NP_001185577.1, cystatin B (stefin B) in Gallus gallus

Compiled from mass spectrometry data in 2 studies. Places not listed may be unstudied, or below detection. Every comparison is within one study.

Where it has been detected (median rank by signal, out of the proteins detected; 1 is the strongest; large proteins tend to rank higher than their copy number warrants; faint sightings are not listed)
DF-1 cells (Gallus gallus with Infectious bursal disease virus) — no. 810 of 2900 (1 study)
DF-1 cells — no. 1000 of 2800 (1 study)
egg tooth — no. 930 of 1400 (1 study)
upper beak epithelium — no. 990 of 1500 (1 study)